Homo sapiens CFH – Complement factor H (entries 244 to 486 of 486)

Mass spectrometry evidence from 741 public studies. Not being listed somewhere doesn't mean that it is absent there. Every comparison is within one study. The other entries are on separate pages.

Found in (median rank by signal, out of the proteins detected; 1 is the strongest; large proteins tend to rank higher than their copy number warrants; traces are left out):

blood outgrowth endothelial cells	#4400 of 8300 (1 study)
hepatic stellate cells	#3900 of 6400 (1 study)
Huh7 cells	#4300 of 7600 (5 studies, 3500 to 5100)
MDA-MB-231 cells	#4900 of 9400 (1 study)
HFFF-TERT fibroblasts (Homo sapiens with human cytomegalovirus)	#4300 of 7300 (1 study)
HCT116 cells	#5400 of 11000 (1 study)
pericytes (Homo sapiens with Severe acute respiratory syndrome coronavirus 2)	#4200 of 6500 (1 study)
HT-29 cells	#5100 of 9400 (2 studies, 4100 to 6200)
BT-549 cells	#4600 of 7500 (1 study)
A549-hACE2 cells	#4400 of 6700 (1 study)
pericytes	#4400 of 6500 (1 study)
pericytes (Homo sapiens with Human immunodeficiency virus 1 with Severe acute respiratory syndrome coronavirus 2)	#4400 of 6500 (1 study)
HUVEC	#5100 of 8500 (3 studies, 150 to 6500)
prefrontal cortex	#5600 of 8500 (1 study)
cardiac endothelial cells	#5600 of 8400 (1 study)

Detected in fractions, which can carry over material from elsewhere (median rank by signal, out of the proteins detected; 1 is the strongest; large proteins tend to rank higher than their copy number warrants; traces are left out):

blood serum, pH 7 detergent phase fraction	#2 of 170 (1 study)
aorta, heparin cation exchange peak	#8 of 1900 (1 study)
pericardial fluid, depleted of abundant proteins	#4 of 380 (1 study)
synovial fluid, depleted of abundant proteins	#4 of 350 (1 study)
blood plasma, depleted of abundant proteins (Homo sapiens with Salmonella enterica)	#5 of 350 (1 study)
blood serum, pH 11 detergent phase fraction	#4 of 160 (1 study)
Huh7 cells, culture medium	#16 of 1400 (1 study)
cerebrospinal fluid, extracellular vesicles	#16 of 680 (2 studies, 11 to 20)
blood serum, depleted of abundant proteins	#13 of 430 (16 studies, middle half 8 to 39)
ascites, depleted of abundant proteins	#13 of 420 (1 study)
leukocyte- and platelet-rich fibrin, culture medium	#20 of 900 (1 study)
hemodialysis filter membrane eluate, eluate	#24 of 1000 (1 study)
blood serum, pH 3 detergent phase fraction	#9 of 140 (1 study)
osteochondral explant culture medium, culture medium	#18 of 450 (1 study)
skin, cellular extract	#34 of 1500 (1 study)
blood plasma, depleted of abundant proteins	#20 of 480 (38 studies, middle half 10 to 30)
kidney machine perfusate, depleted of abundant proteins	#23 of 600 (1 study)
RL95-2 cells, extracellular vesicles	#37 of 1400 (1 study)
blood plasma, bead-enriched proteins	#16 of 240 (1 study)
atherosclerotic plaque, culture medium	#24 of 470 (1 study)
aortic valve, core matrisome extract	#31 of 740 (1 study)
blood plasma, extracellular vesicles (Homo sapiens with Leishmania infantum)	#20 of 300 (1 study)
cerebrospinal fluid, depleted of abundant proteins	#33 of 730 (4 studies, 12 to 40)
BxPC-3 cells, culture medium	#66 of 2600 (1 study)
platelets, secretome	#57 of 1900 (1 study)
amniotic fluid, depleted of abundant proteins (Homo sapiens with Human cytomegalovirus)	#43 of 960 (1 study)
cord blood plasma, depleted of abundant proteins	#17 of 140 (1 study)
articular cartilage explants, culture medium	#31 of 460 (1 study)
dermis, salt-extractable matrix	#37 of 640 (1 study)
HUVEC, culture medium	#86 of 3100 (1 study)
HepaRG cells, culture medium	#26 of 260 (1 study)
blood serum, extracellular vesicles	#41 of 580 (2 studies, 18 to 64)
HPDE cells, culture medium	#78 of 2000 (1 study)
blood plasma, extracellular vesicles	#48 of 690 (14 studies, middle half 36 to 110)
bronchial epithelial cells, apical secretome	#41 of 500 (1 study)
cerebrospinal fluid, bead-enriched fraction	#56 of 880 (1 study)
ascites, soluble fraction	#37 of 380 (1 study)
aorta, whole extract	#70 of 1200 (1 study)
cancer-associated fibroblasts, culture medium	#100 of 2300 (2 studies, 42 to 160)
hTERT-RPE1 cells, culture medium	#54 of 540 (1 study)
placenta, extracellular matrix	#79 of 1100 (1 study)
bronchial epithelial cells, mucus	#150 of 4000 (1 study)
circulating angiogenic cells, culture medium	#82 of 1100 (1 study)
bone marrow mesenchymal stromal cells, culture medium	#110 of 1900 (1 study)
nasal epithelial cells, mucus	#160 of 4000 (1 study)
platelet-rich fibrin bioink secretome, secretome	#31 of 130 (1 study)
bronchoalveolar lavage fluid, depleted of abundant proteins	#110 of 1700 (1 study)
adipose-derived stem cells, culture medium	#73 of 700 (1 study)
myotubes, culture medium	#140 of 2500 (1 study)
H2228 cells, culture medium	#110 of 1300 (1 study)
vitreous humor, depleted of abundant proteins	#44 of 210 (1 study)
blood serum, extracellular vesicles (Homo sapiens with Mycobacterium tuberculosis)	#63 of 390 (1 study)
salivary pellicle, 3-min pellicle	#62 of 350 (1 study)
mesenchymal stromal cells, extracellular vesicles	#160 of 2200 (1 study)
lung cancer cell lines, culture medium	#220 of 4100 (1 study)
placenta, culture medium	#77 of 490 (1 study)
dental pulp stem cells, culture medium	#180 of 2300 (1 study)
appendix, lysosome-enriched fraction	#170 of 2100 (1 study)
adipocytes, culture medium	#150 of 1600 (1 study)
salivary pellicle, pellicle	#62 of 260 (1 study)
HCC4006 cells, culture medium	#110 of 850 (1 study)
cerebral organoids, extracellular vesicles	#140 of 1300 (1 study)
mesenchymal stem cells, culture medium	#130 of 950 (1 study)
stem cells from human exfoliated deciduous teeth, culture medium	#190 of 2100 (1 study)
bone marrow mesenchymal stem cells, culture medium	#110 of 760 (2 studies, 66 to 160)
brain microvascular endothelial cells, extracellular vesicles	#160 of 1500 (1 study)
aqueous humor, depleted of abundant proteins	#100 of 530 (1 study)
lung, insoluble fraction	#170 of 1400 (1 study)
pancreatic stellate cells, culture medium	#220 of 2100 (1 study)
blood plasma, perchloric acid-soluble fraction	#130 of 660 (1 study)
urine, extracellular vesicles	#210 of 1700 (4 studies, 100 to 850)
pancreatic cancer cell lines, culture medium	#280 of 2900 (2 studies, 220 to 340)
HS-5 cells, culture medium	#230 of 1900 (1 study)
fibroblasts, culture medium	#130 of 620 (1 study)
palmar fascia, decellularized extracellular matrix	#110 of 430 (1 study)
WI-26 fibroblasts, culture medium	#250 of 2000 (1 study)
ascites, extracellular vesicles	#230 of 1600 (2 studies, 230 to 240)
carotid atherosclerotic plaque, extracellular vesicles	#190 of 980 (2 studies, 180 to 200)
LN-308 cells, culture medium	#200 of 1100 (1 study)
3D bone model, culture medium	#290 of 2300 (1 study)
H3255 cells, culture medium	#180 of 840 (1 study)
ASC52telo cells, extracellular vesicles	#380 of 3700 (1 study)
cardiac progenitor cells, extracellular vesicles	#200 of 1100 (1 study)
amniotic fluid, extracellular vesicles	#360 of 3400 (2 studies, 360 to 370)
colorectal cancer cell lines, culture medium	#410 of 4100 (1 study)
endometrial tumor, extracellular vesicles	#220 of 900 (1 study)
A549 cells, culture medium	#280 of 1400 (3 studies, 12 to 460)
gastric mucus, mucus	#240 of 970 (1 study)
breast fibroblasts, extracellular vesicles	#260 of 1100 (1 study)
adipose-derived mesenchymal stromal cells, culture medium	#470 of 3700 (2 studies, 110 to 840)
breast adipose tissue, extracellular vesicles	#380 of 2300 (1 study)
liver, microsomes	#500 of 3800 (1 study)
primary hepatocytes, culture medium	#240 of 870 (1 study)
saliva, extracellular vesicles	#290 of 1100 (1 study)
wound fluid, peptide fraction (<30 kDa filtrate)	#250 of 840 (1 study)
PANC-1 cells, culture medium	#360 of 1600 (1 study)
HaCaT cells, culture medium	#330 of 1300 (1 study)
metastatic melanoma tissue, extracellular vesicles	#720 of 6000 (1 study)
white matter, extracellular vesicles	#580 of 3500 (1 study)
MCF-7 cells, extracellular vesicles	#460 of 2100 (1 study)
HUVEC, extracellular matrix deposit	#440 of 1700 (1 study)
HBEC34-KT cells, culture medium	#410 of 1400 (1 study)
skin, amyloid fibril extract	#500 of 1900 (1 study)
liver, low-speed pellet	#740 of 3600 (1 study)
NCI-H358 tumoroids, extracellular matrix extract	#640 of 2500 (1 study)
MEG-01 cells, secretome	#620 of 2300 (1 study)
retinal pigment epithelium, mitochondria-enriched fraction	#850 of 4100 (1 study)
pancreatic ductal adenocarcinoma cells, secretome	#800 of 3100 (1 study)
engineered vascular tissue, ECM-enriched extract (guanidine)	#1400 of 7800 (1 study)
engineered vascular tissue, soluble extract	#2200 of 8100 (1 study)
angular gyrus, sarkosyl-insoluble fraction	#2200 of 7500 (1 study)

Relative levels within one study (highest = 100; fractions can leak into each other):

soft tissue cancer cell lines 100, pancreas cancer cell lines 77, biliary tract cancer cell lines 45, kidney cancer cell lines 34, down to thyroid cancer cells 7
hepatocytes 100, Kupffer cells 6, hepatic stellate cells 3
TALL-104 cells 100, PEER cells 77, BE-13 cells 71, DND-41 cells 68, down to COG-LL-317 cells 10
white adipose tissue 100, stromal vascular fraction 23
fractions of blood plasma: depleted of abundant proteins 100, whole 21, extracellular vesicles 12
dermal interstitial fluid 100, blood plasma 98, red blood cells 1
fractions of aorta: whole extract 100, anion exchange early peak 6, anion exchange late peak 5
fractions of aorta: heparin cation exchange peak 100, whole extract 8, anion exchange late peak 1

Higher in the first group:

6 Gy irradiation (48 h) vs untreated, in PBRM1 knockout cells — human 1BR3-hTERT immortalized fibroblasts — 2.8x (n=2)
wild-type IFN-beta 10x vs mock — human A549 lung epithelial cells carrying an ISG15-promoter Renilla reporter (AIR cells) — 1.6x (n=3)
IFN-beta deltaS13 10x vs mock — human A549 lung epithelial cells carrying an ISG15-promoter Renilla reporter (AIR cells) — 2x (n=3)
nsp15 H235A EndoU mutant vs wild-type SARS-CoV-2 (72 h) — human stem cell-derived lung alveolar type II epithelial cells — 1.5x (n=3)
term vs second trimester gestation — extracellular vesicles isolated from human amniotic fluid — 3x (n=6)
Crohn's disease affected area vs control — ascending colon biopsies from pediatric patients — 3.6x (n=32)
ulcerative colitis affected area vs control — ascending colon biopsies from pediatric patients — 2.2x (n=30)
osteogenic induction for 14 days vs growth medium (day 0), mock control cells — human ASC/TERT1 adipose-derived mesenchymal stem cells carrying an empty vector — 2.5x (n=3)
SARS-CoV-2 infection vs mock — primary human brain astrocytes cultured from healthy cortical tissue — 1.5x (n=3)
HIV-1 and SARS-CoV-2 co-infection vs mock — primary human brain astrocytes cultured from healthy cortical tissue — 1.5x (n=3)
interferon gamma vs untreated — human blood outgrowth endothelial cells grown in culture — 3.2x (n=3)
cholangiocarcinoma vs normal — abundant-protein-depleted serum from human adults — 1.6x (n=10)
IFN-gamma vs untreated — concentrated conditioned medium of human bone marrow-derived multipotent stromal cells cultured in serum-free medium — 1.7x (n=4)
interferon gamma vs untreated — cultured human brain endothelial cells — 4.3x (n=3)
ancestral SARS-CoV-2 (3 days) vs UV-inactivated ancestral virus — human Calu-3 lung adenocarcinoma cells — 1.3x (n=3)
ancestral SARS-CoV-2 (7 days) vs UV-inactivated ancestral virus — human Calu-3 lung adenocarcinoma cells — 1.5x (n=3)
alpha variant SARS-CoV-2 (7 days) vs not infected — human Calu-3 lung adenocarcinoma cells — 1.4x (n=3)
subarachnoid hemorrhage vs control — cerebrospinal fluid from human patients — 2.2x (n=4)
colorectal cancer vs adenoma — colorectal carcinoma tissue vs colorectal adenoma tissue — 1.7x (n=30)
wild-type anastellin (30 µM, 24 h) vs untreated — conditioned basal media from primary human coronary artery smooth muscle cells — quantified only in wild-type anastellin (n=3)
L37AY40A mutant anastellin (30 µM, 24 h) vs untreated — conditioned basal media from primary human coronary artery smooth muscle cells — quantified only in mutant anastellin (n=3)
toxic epidermal necrolysis vs healthy skin — pan-cytokeratin-positive keratinocytes laser-microdissected from FFPE skin biopsies of people — 3.4x (n=5)
neoplastic parenchyma vs histologically healthy acinar parenchyma — microdissected parenchymal regions of pancreas from pancreatic ductal adenocarcinoma patients — 1.5x (n=9)
TM9SF2 knockdown vs non-targeting shRNA control — human H460 lung cancer cells — 1.8x (n=3)
14 days on 2D polystyrene vs day 0 — CD34-positive hematopoietic stem cells from mobilized peripheral blood of healthy donors, expanded in vitro — 2.6x (n=4)
14 days on 3D PDMS scaffolds vs day 0 — CD34-positive hematopoietic stem cells from mobilized peripheral blood of healthy donors, expanded in vitro — 2.2x (n=4)
day 11 vs day 7 of culture — human hematopoietic stem cells cultured ex vivo — quantified only in Day 11 (n=4)
25 µM mitragynine (24 h) vs DMSO vehicle — human HT-29 colorectal adenocarcinoma cells — 1.8x (n=5)
50 µM mitragynine (24 h) vs DMSO vehicle — human HT-29 colorectal adenocarcinoma cells — 1.9x (n=5)
SARS-CoV-2 infection (24 h) vs mock — human Huh7 cells — 1.4x (n=3)
interferon gamma vs untreated — cultured human umbilical vein endothelial cells — 4.6x (n=3)
day 7 vs day 0 of differentiation — human imBMEP-A immortalized bone marrow erythroid progenitor cells — 8.9x (n=8)
day 17 of differentiation vs day 0 iPSCs — human Ff-I01 iPSCs differentiated into hepatocyte-like cells in 2D culture — 13x (n=2)
day 21 of differentiation vs day 0 iPSCs — human Ff-I01 iPSCs differentiated into hepatocyte-like cells in 2D culture — 38x (n=3)
pitavastatin (24 h) vs DMSO, in LacZ-expressing cells — chronically BRAF-inhibitor adapted human K029A melanoma cells — 2x (n=3)
CDS2 knockout vs control sgRNA — human K562 leukemia cells — 2.1x (n=4)
ATP6V1E1 knockdown vs non-targeting control — lysosomes isolated by Lyso-IP from human K562 CRISPRi cells (total lysosomal extract) — 4.8x (n=3)
interferon gamma vs untreated — cultured human kidney endothelial cells — 6.4x (n=3)
interferon gamma vs untreated — cultured human lung endothelial cells — 5.7x (n=3)
palbociclib (7 days) vs DMSO, in serum-containing medium — human MDA-MB-231 breast cancer cells — 1.5x (n=2)
palbociclib (7 days) vs DMSO, serum-free medium for the last 24 h — human MDA-MB-231 breast cancer cells — 1.3x (n=3)
pancreatoblastoma vs normal — formalin-fixed paraffin-embedded pancreas tissue from people — 2.5x (n=9)
pancreatic ductal adenocarcinoma vs normal — formalin-fixed paraffin-embedded pancreas tissue from people — 4.1x (n=9)
IL-1β priming vs unprimed — conditioned medium of placenta-derived mesenchymal stromal cells from human donors — 2.4x (n=3)
10 µM TCBPS vs DMSO (8 days) — in vitro differentiated human SGBS adipocytes — 1.5x (n=4)
differentiation for 10 days vs undifferentiated, wild type — human SH-SY5Y neuroblastoma cells — quantified only in WT differentiated 10 (n=3)
primary ciliary dyskinesia vs cystic fibrosis before therapy — sputum of adults and adolescents — 6.1x (n=29)
ELX/TEZ/IVA treatment vs baseline before treatment — sputum of people with cystic fibrosis — 2.4x (n=23)
Sertoli cell only syndrome vs obstructive azoospermia with normal spermatogenesis — formalin-fixed paraffin-embedded testis biopsies from men with azoospermia — 3.1x (n=9)
M1 polarization (LPS + IFN-γ, 24 h) vs resting M0, serglycin knockout cells — secretome (serum-free conditioned medium) of PMA-differentiated human THP-1 macrophages — quantified only in KO M1 (n=3)
CKD stage 5 vs healthy controls — urine of adult people — 71x (n=6)
CKD stage 5 vs CKD stage 1 — urine of adult people — 140x (n=9)
recipients 4 weeks after transplantation vs donors before transplantation — urine of people in living kidney transplantation — 8.8x (n=23)
reconditioning with whole blood vs decellularized — tissue-engineered human veins — 4.3x (n=15)
proliferative diabetic retinopathy vs idiopathic epiretinal membrane — vitreous humor of patients undergoing vitrectomy, depleted of abundant proteins — 2x (n=4)
proliferative diabetic retinopathy vs age-related macular degeneration — vitreous humor of patients undergoing vitrectomy, depleted of abundant proteins — 2.5x (n=3)

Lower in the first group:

A. baumannii outer membrane vesicles (100 μg/ml, 3 h) vs PBS — human A549 lung epithelial cells — 1.7x (n=5)
influenza A virus infection (18 h) vs mock — human A549 cells — 1.7x (n=3)
adrenocortical tumour vs normal adrenal tissue — adrenal gland tissue from children — 3.3x (n=32)
7 days storage vs immediate processing, citrate tube — large extracellular vesicles isolated from blood plasma of healthy adults — 18x (n=3)
gastric carcinoma after surgery vs healthy controls — low molecular weight protein fraction of human serum — 1.5x (n=13)
CHIR99021 plus IFN-gamma vs IFN-gamma alone — concentrated conditioned medium of human bone marrow-derived multipotent stromal cells cultured in serum-free medium — 2.1x (n=4)
ulipristal acetate (12 weeks) vs before treatment — laser-capture microdissected lobular epithelium and peri-lobular stroma from breast tissue of premenopausal women — 2x (n=4)
everolimus vs DMSO — CT5-3hTERT cancer-associated fibroblast spheroids — 2.3x (n=3)
omipalisib vs DMSO — CT5-3hTERT cancer-associated fibroblast spheroids — 2.4x (n=3)
V8 protease (24 h) vs vehicle control — culture medium of human HaCaT keratinocytes — 3.7x (n=5)
5 µM tebufenpyrad (24 h) vs DMSO solvent control — culture medium of differentiated human HepaRG cells — 4.4x (n=3)
10 µM tebufenpyrad (24 h) vs DMSO solvent control — culture medium of differentiated human HepaRG cells — 14x (n=3)
10 µM tebufenpyrad vs DMSO solvent control, 4 h — culture medium of differentiated human HepaRG cells — 2.3x (n=3)
10 µM tebufenpyrad vs DMSO solvent control, 8 h — culture medium of differentiated human HepaRG cells — 2.1x (n=3)
10 µM tebufenpyrad vs DMSO solvent control, 24 h — culture medium of differentiated human HepaRG cells — 5.7x (n=3)
MERS-CoV infection (24 h) vs mock — human Huh7 hepatoma cells — 1.6x (n=3)
5 uM alpha-amanitin (24 h) vs DMSO control — secretome (conditioned medium) of human Huh-7 cells — 2.3x (n=2)
10 µM DUBTAC A1 (48 h) vs DMSO — human Huh7 cells — 3x (n=3)
iPSC 201B7 vs parental dermal fibroblasts — human induced pluripotent stem cells 201B7 vs human dermal fibroblasts HDF1388 in culture — quantified only in Fibroblasts (n=3)
imatinib-resistant ImR vs parental K562, both drug-free — human K562 chronic myeloid leukemia cells and their imatinib-resistant derivative ImR — 1.4x (n=4)
TGF-β1 (96 h) vs untreated — culture medium of human kidney PDGFRβ+ mesenchymal cells — 1.4x (n=3)
lung adenocarcinoma vs matched adjacent normal lung — surgically resected lung tissue from lung adenocarcinoma patients — 1.8x (n=22)
lung tumor vs normal tumor-adjacent tissue — lung tissue of non-small cell lung cancer patients — 1.9x (n=25)
TGF-β1 vs untreated — conditioned medium of human LX-2 hepatic stellate cell line — 1.8x (n=4)
formalin-fixed paraffin-embedded vs fresh frozen preservation — WHO grade I meningioma tumour tissue from patients — 2.4x (n=8)
day 3 vs day 0 of neuronal induction, 2D culture — human ReNcell neural stem cells differentiated into neurons — 9.6x (n=2)
day 18 vs day 0 of neuronal induction, 2D culture — human ReNcell neural stem cells differentiated into neurons — 1.8x (n=2)
12 h after enzymatic dissociation vs undissociated monolayer — human induced pluripotent stem cell-derived retinal pigment epithelium monolayers — 1.9x (n=3)
48 h after enzymatic dissociation vs undissociated monolayer — human induced pluripotent stem cell-derived retinal pigment epithelium monolayers — 1.6x (n=3)
enlarged cells vs contact-inhibited cells, both in palbociclib for 6 days — human RPE1 cells arrested in G1 with palbociclib — 2.4x (n=3)
10 µM TBBPA vs DMSO (8 days) — in vitro differentiated human SGBS adipocytes — 1.6x (n=4)
10 µM TCBPA vs DMSO (8 days) — in vitro differentiated human SGBS adipocytes — 2.1x (n=4)
psoriatic lesional skin vs healthy skin — skin biopsies of human volunteers and psoriasis patients — 2.3x (n=5)
abrocitinib 4 weeks vs before treatment, lesional skin — skin tape strips from adults with moderate-to-severe atopic dermatitis, abrocitinib arm — 2.9x (n=11)

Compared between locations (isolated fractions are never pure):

anion exchange late peak vs protein extract — guanidine-HCl extracts of thoracic aortic aneurysm tissue from patients — 16x lower (n=4)
anion exchange early peak vs protein extract — guanidine-HCl extracts of thoracic aortic aneurysm tissue from patients — 17x lower (n=3)
heparin cation exchange peak vs protein extract — guanidine-HCl extracts of thoracic aortic aneurysm tissue from patients — 9.6x higher (n=4)
EV-rich SEC fraction vs bulk protein SEC fraction — Homo sapiens ascites — 19x lower (n=12)
density fraction 7 (mitochondria-enriched EVs) vs fraction 4 (endo-lysosomal-enriched EVs) — extracellular vesicles isolated by density gradient from postmortem brain tissue of individuals with Alzheimer's disease — 1.9x higher (n=8)
CAF secretome vs colorectal cancer cell secretome — Homo sapiens culture medium — 1.8x higher (n=9)
P1 subpopulation vs unfractionated bulk sEVs — Homo sapiens cardiac progenitor cells extracellular vesicles — 2.7x lower (n=4)
P2 subpopulation vs unfractionated bulk sEVs — Homo sapiens cardiac progenitor cells extracellular vesicles — 4.1x lower (n=4)
P3 vs P2 subpopulation — small extracellular vesicles from human cardiac progenitor cell cultures, SEC-separated — 3.4x higher (n=4)
extracellular vesicles vs input CSF — Homo sapiens cerebrospinal fluid — 2.6x higher (n=2, technical repeats)
cerebrospinal fluid vs blood plasma, medulloblastoma patients — Homo sapiens extracellular vesicles — 3x lower (n=3)
fibroblastic focus vs adjacent alveoli — Homo sapiens — 2.8x higher (n=6)
fibroblastic foci vs IPF alveoli — laser-capture microdissected formalin-fixed lung tissue from humans — 4.2x higher (n=12)
hepatic stellate cells vs hepatocytes — Homo sapiens — 30x lower (n=3)
liver sinusoidal endothelial cells vs hepatocytes — Homo sapiens — quantified only in Hepatocytes (n=3)
red blood cells vs dermal interstitial fluid — Homo sapiens — 880x lower (n=5)
skull vs vertebra — Homo sapiens — 1.6x higher (n=15)
subacromial bursa vs supraspinatus tendon — Homo sapiens — 2.7x lower (n=7)
whole adipose tissue vs stromal vascular fraction — Homo sapiens — 4.6x higher (n=7)